## Proteome of mouse acute myeloid leukemia cells expressing wild-type Gfi1 (Gfi1-36S) (1 to 466 of 5598)

Leukemic cells were taken from mice carrying the common, wild-type form of the transcriptional repressor Gfi1, which has serine at position 36 (Gfi1-36S). They were lysed whole and analysed by label-free mass spectrometry. GFI1 represses target genes by recruiting histone-modifying enzymes such as LSD1 and HDACs, and it regulates blood cell development. This material serves as the reference for comparison with leukemias carrying the asparagine-36 risk variant.

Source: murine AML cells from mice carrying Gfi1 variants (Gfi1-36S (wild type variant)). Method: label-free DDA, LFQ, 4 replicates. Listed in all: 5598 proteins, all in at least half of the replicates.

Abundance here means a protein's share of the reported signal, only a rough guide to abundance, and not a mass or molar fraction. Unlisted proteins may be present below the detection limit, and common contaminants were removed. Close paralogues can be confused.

Actb: 1.9%; Gapdh: 0.96%; H2bc4/H2bc9/H2bc14/…: 0.96%; Myh9: 0.95%; Eef1a1: 0.86%; Vim: 0.85%; Flna: 0.82%; H4c1: 0.78%; Pkm: 0.77%; Hspa8: 0.77%; Hsp90ab1: 0.74%; Calr: 0.71%; Tkt: 0.69%; Lcp1: 0.68%; Tuba1b: 0.67%; Tubb4b/Tubb4a: 0.63%; H2ax: 0.63%; Tln1: 0.62%; Chil3: 0.62%; Mpo: 0.57%.
Eef2: 0.55%; Eno1: 0.53%; Aldoa: 0.49%; H3c2: 0.49%; Coro1a: 0.45%; Pgd: 0.42%; Cfl1: 0.42%; F13a1: 0.41%; P4hb: 0.41%; Ncl: 0.38%; Lgals1: 0.38%; Ppia: 0.35%; Gpi: 0.35%; Macroh2a1: 0.33%; H1-5: 0.33%; Hnrnpa2b1: 0.33%; H1-2: 0.33%; Hsp90b1: 0.33%; Hspa5: 0.32%; Plec: 0.31%.
Cltc: 0.31%; Hsp90aa1: 0.31%; Pgam1: 0.31%; Atp5f1b: 0.3%; Pdia3: 0.29%; Vcp: 0.29%; Msn: 0.28%; Tpi1: 0.28%; Hnrnpk: 0.28%; Slc25a5: 0.28%; Ywhae: 0.28%; Actc1: 0.27%; Gstm1: 0.27%; Hnrnpu: 0.27%; Lmnb1: 0.26%; Arhgdib: 0.26%; Atp5f1a: 0.26%; Hk3: 0.25%; Pgk1: 0.25%; S100a9: 0.25%.
Myh4: 0.23%; Aldh2: 0.22%; Eif5a: 0.22%; Ldha: 0.22%; Hspd1: 0.22%; Tpm3: 0.22%; Anxa2: 0.22%; Iqgap1: 0.22%; Ywhaz: 0.22%; Pfn1: 0.22%; Hnrnpa1: 0.21%; Set: 0.21%; Ddx5: 0.21%; Npm1: 0.21%; Dync1h1: 0.21%; Taldo1: 0.2%; Nme2: 0.2%; Rps27a/Ubc/Ubb/…: 0.2%; Gsr: 0.2%; Ptbp1: 0.2%.
Actr3: 0.19%; Eif4a1: 0.19%; Sptan1: 0.19%; Hnrnpa3: 0.19%; Ptpn6: 0.19%; Lta4h: 0.19%; Cap1: 0.18%; Mdh2: 0.18%; Uba1: 0.18%; Canx: 0.18%; Ahnak: 0.18%; Rps3a: 0.17%; Actn4: 0.17%; Tagln2: 0.17%; Hmgb2: 0.17%; Mif: 0.17%; Rps4x: 0.17%; Hnrnpm: 0.17%; Rps3: 0.17%; Ddx39b: 0.17%.
Anxa5: 0.17%; Hnrnpl: 0.17%; Gdi2: 0.16%; Prdx5: 0.16%; Rpl3: 0.16%; Rpn1: 0.16%; Rack1: 0.16%; Sptbn1: 0.16%; Ftl1: 0.16%; Ran/Rasl2-9: 0.16%; Tubb5: 0.16%; Hmgb1: 0.16%; Cct2: 0.15%; Arhgdia: 0.15%; S100a8: 0.15%; Cct3: 0.15%; Prdx1: 0.15%; Pcbp1: 0.14%; Serbp1: 0.14%; Rpsa: 0.14%.
Ctsg: 0.14%; Atic: 0.14%; Dhx9: 0.14%; Cse1l: 0.14%; Anxa6: 0.14%; Wdr1: 0.14%; Flnb: 0.14%; Eef1g: 0.14%; Rplp2: 0.14%; Snd1: 0.14%; Arpc2: 0.13%; Coro7: 0.13%; Sh3bgrl3: 0.13%; G6pdx: 0.13%; Pa2g4: 0.13%; Pcna: 0.13%; Hnrnph1: 0.13%; Eif3a: 0.13%; Arpc1b: 0.13%; Vars1: 0.13%.
Hspa4: 0.13%; Gpx1: 0.13%; Ppp2r1a: 0.13%; Kpnb1: 0.12%; Pabpc1: 0.12%; Hnrnpa0: 0.12%; Tmsb4x: 0.12%; Stip1: 0.12%; Trim28: 0.12%; Fasn: 0.12%; Cyrib: 0.12%; Cct6a: 0.12%; Cct8: 0.12%; Cct4: 0.12%; Hnrnpf: 0.12%; Rps12: 0.12%; Anxa3: 0.11%; Mybbp1a: 0.11%; Rpl15: 0.11%; Rplp0: 0.11%.
Rbm3: 0.11%; Rpl7: 0.11%; Esyt1: 0.11%; Rpl12: 0.11%; Rpl7a: 0.11%; Ptma: 0.11%; Rpl10a: 0.11%; Sfpq: 0.11%; Rpl6: 0.11%; Serpinb1a: 0.11%; Mki67: 0.11%; Aco2: 0.11%; Rps18: 0.11%; Sod1: 0.11%; Idh1: 0.11%; Anxa1: 0.11%; Prdx6: 0.11%; Rac2: 0.11%; Snrnp200: 0.11%; Dars1: 0.11%.
Itgb2: 0.1%; Calm1: 0.1%; Rbbp7: 0.1%; Rps2: 0.1%; Txn: 0.1%; Myl6: 0.1%; Psme1: 0.1%; Ganab: 0.1%; Rcc2: 0.1%; Tcp1: 0.1%; Rbbp4: 0.1%; Cdc42: 0.1%; Dstn: 0.099%; Hspa9: 0.099%; Rps20: 0.098%; Rps9: 0.098%; Rps5: 0.098%; Rpl8: 0.098%; Stmn1: 0.097%; Mcm3: 0.097%.
Cad: 0.095%; Eef1d: 0.095%; Dnmt1: 0.094%; Rpn2: 0.093%; Sf3b1: 0.093%; Arpc4: 0.093%; Numa1: 0.092%; Gart: 0.092%; Uggt1: 0.092%; Mcm6: 0.092%; Cct5: 0.092%; Rps7: 0.092%; Actr2: 0.092%; Clic1: 0.091%; Ahcy: 0.09%; Gnai2: 0.09%; Ddx3x/D1Pas1: 0.089%; Prpf8: 0.089%; Rpl17: 0.088%; Cotl1: 0.088%.
Rps19: 0.088%; Capzb: 0.088%; Rps14: 0.085%; Chd2: 0.085%; Anp32a: 0.084%; Khsrp: 0.083%; Adss1: 0.083%; H2-D1: 0.083%; Psmd2: 0.082%; Pdcd4: 0.082%; Got2: 0.082%; Syncrip: 0.082%; Sf3b3: 0.081%; Ipo5: 0.081%; Rnh1: 0.08%; Pdia6: 0.08%; Rpl14: 0.08%; Eprs1: 0.079%; Hnrnpd: 0.079%; Mcm7: 0.079%.
Shmt2: 0.079%; Rhoa/Rhoc: 0.079%; Rpl19: 0.078%; Rps13: 0.078%; Rpl23a: 0.078%; Sdha: 0.077%; Rrbp1: 0.077%; Elane: 0.077%; Psma1: 0.076%; Akr1b1: 0.076%; Capza2: 0.075%; Hyou1: 0.075%; Hp1bp3: 0.075%; Lbr: 0.075%; Hmgn2: 0.074%; Dhx15: 0.074%; Hadha: 0.074%; Xpo1: 0.074%; Mcm5: 0.074%; H1-4: 0.073%.
Rpl4: 0.073%; Atp6v1a: 0.073%; Rps10: 0.073%; H3c1: 0.073%; Psap: 0.072%; Ybx1: 0.072%; Fermt3: 0.072%; Ddx21: 0.072%; Cct7: 0.071%; Mcm2: 0.071%; Tmem43: 0.07%; Rps6: 0.07%; Hcls1: 0.07%; Idh2: 0.07%; Rps6ka1: 0.07%; Chd4: 0.07%; Tpr: 0.07%; Eif4g1: 0.07%; Mdh1: 0.07%; Ak2: 0.07%.
Rplp1: 0.07%; Prpf19: 0.069%; Aprt: 0.069%; Tpt1: 0.069%; Rpl11: 0.069%; Cndp2: 0.069%; Pdia4: 0.069%; Psma5: 0.069%; Srsf7: 0.068%; Etfa: 0.068%; Phb1: 0.068%; Rpl26: 0.068%; Nup210: 0.068%; Hnrnpab: 0.068%; Inpp5d: 0.067%; Ckap4: 0.067%; Capg: 0.067%; Eif3b: 0.067%; Rpl5: 0.067%; Cycs: 0.067%.
Eftud2: 0.067%; Eef1b: 0.066%; Cand1: 0.066%; Fbl: 0.066%; Rpl13: 0.065%; Ywhag: 0.065%; Copa: 0.065%; Ube2l3: 0.065%; Rps15a: 0.065%; Ctsz: 0.065%; Dock2: 0.065%; G3bp1: 0.065%; Park7: 0.064%; Eif3l: 0.064%; Man2b1: 0.064%; Myo1g: 0.064%; H1-1: 0.064%; Psmd11: 0.063%; Arpc5: 0.063%; Rps8: 0.063%.
Atp6v1b2: 0.063%; Mcm4: 0.063%; Gnb2: 0.062%; Smarcc1: 0.062%; Ssb: 0.062%; Hmga1: 0.062%; Rpl18a: 0.062%; Ogdh: 0.062%; Pygl: 0.062%; Impdh2: 0.062%; Hint1: 0.061%; Eif3f: 0.061%; Ranbp1: 0.061%; Gusb: 0.061%; Ccar1: 0.06%; Matr3: 0.06%; Tmpo: 0.06%; Eif3c: 0.06%; Kars1: 0.059%; Anp32b: 0.059%.
Vcl: 0.058%; Actbl2: 0.058%; Tardbp: 0.058%; Nono: 0.058%; Hnrnpul2: 0.058%; Rpl27a: 0.057%; Gda: 0.057%; Rpl10/Rpl10l: 0.057%; Rps25: 0.057%; Hnrnpr: 0.057%; Eif2s3x: 0.057%; Pnp: 0.057%; Glud1: 0.056%; Atp2a2: 0.056%; Vps35: 0.056%; Uqcrc1: 0.056%; Nop56: 0.056%; Lgals3: 0.056%; Rnpep: 0.056%; Pebp1: 0.056%.
Rpl9: 0.056%; Mapk1: 0.055%; Itgam: 0.055%; Ppp1ca: 0.055%; Rps16: 0.055%; Mthfd1: 0.055%; Ranbp2: 0.055%; Capza1: 0.055%; Ywhab: 0.054%; Rpl23: 0.054%; Myl12a: 0.054%; Ap1b1: 0.054%; Gsn: 0.054%; Smc1a: 0.054%; H2az2/H2az1: 0.054%; Copb1: 0.054%; Psma7: 0.054%; Pycard: 0.054%; Mtco2: 0.054%; Ncf1: 0.054%.
Thrap3: 0.054%; Atp1a1: 0.054%; Psmd1: 0.053%; Ddost: 0.053%; Usp5: 0.053%; Smc3: 0.053%; Vwa5a: 0.053%; Ptbp3: 0.052%; Ptprc: 0.052%; Dock8: 0.052%; Pld4: 0.052%; Vdac1: 0.052%; Prdx4: 0.052%; Arhgap45: 0.051%; Umps: 0.051%; Ptges3: 0.051%; Vdac2: 0.051%; Hnrnpc: 0.051%; Alyref: 0.051%; Pdcd6ip: 0.051%.
Fus: 0.051%; Uqcrc2: 0.05%; Acly: 0.05%; Rpl13a: 0.05%; Srsf1: 0.05%; Rab7a: 0.05%; Hba: 0.05%; Psmb2: 0.05%; Ddx1: 0.049%; Ncf2: 0.049%; Nap1l1: 0.049%; Ruvbl1: 0.049%; Eif3i: 0.049%; Psma6: 0.049%; Top2a: 0.049%; Rps26: 0.049%; Twf2: 0.049%; Cox6b1: 0.049%; Lrrc59: 0.048%; Hbb-b1: 0.048%.
Copb2: 0.048%; Psmd13: 0.048%; Parp1: 0.048%; Psmb1: 0.048%; Arpc3: 0.048%; Paics: 0.048%; Psme2: 0.048%; Ecpas: 0.048%; Phb2: 0.047%; Gsto1: 0.047%; Slc25a3: 0.047%; Tbc1d10b: 0.047%; Lrpprc: 0.047%; Ddb1: 0.046%; Mtpn: 0.046%; Cbx3: 0.046%; C1qbp: 0.046%; Banf1: 0.046%; Iars1: 0.046%; Sf3a1: 0.046%.
Pak2: 0.046%; Ppid: 0.046%; Apex1: 0.046%; Fen1: 0.046%; Hdlbp: 0.046%; Arf5: 0.046%; Pcbp2: 0.046%; Fth1: 0.046%; Vav1: 0.046%; Cs: 0.045%; Prkcd: 0.045%; Tufm: 0.045%; Psmd7: 0.045%; Hprt1: 0.045%; Nasp: 0.045%; Rpl32: 0.045%; Stfa1: 0.045%; Cybb: 0.045%; Gcn1: 0.045%; Lyz2: 0.045%.
U2af2: 0.045%; Psmc4: 0.044%; Hist2h2aa1/H2ac20: 0.044%; Elmo1: 0.044%; Rps17: 0.044%; Psma3: 0.044%.

Alongside the usual abundant cytoskeletal, glycolytic and chaperone proteins, myeloid markers such as myeloperoxidase, chitinase-like protein 3 and coagulation factor XIII A chain rank high, consistent with a myeloid leukemia. The leukocyte-specific actin regulators plastin-2 and coronin-1A are also prominent.